Chlorocebus sabaeus GTPBP1 (GTP binding protein 1) [A0A0D9R2E5]

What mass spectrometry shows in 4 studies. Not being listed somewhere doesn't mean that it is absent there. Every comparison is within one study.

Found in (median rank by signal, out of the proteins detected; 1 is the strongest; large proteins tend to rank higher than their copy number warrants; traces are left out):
Vero E6 cells; no. 2400 of 5100 (2 studies, 2100 to 2800)
COS-7 cells; no. 3200 of 7900 (1 study)
Vero E6 cells (Chlorocebus sabaeus with Severe acute respiratory syndrome coronavirus 2); no. 2600 of 4400 (3 studies, 2100 to 2600)